== Neurospora crassa rpn-10 – 26S proteasome regulatory subunit S5A ==

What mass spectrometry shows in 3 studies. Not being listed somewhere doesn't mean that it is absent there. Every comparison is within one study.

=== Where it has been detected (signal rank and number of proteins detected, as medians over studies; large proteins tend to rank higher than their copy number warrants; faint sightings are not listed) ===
  conidia  no. 970 of 3600 (1 study)
  mycelium  no. 1700 of 3600 (1 study)
  cultured cells  no. 1800 of 3200 (2 studies, 1500 to 2000)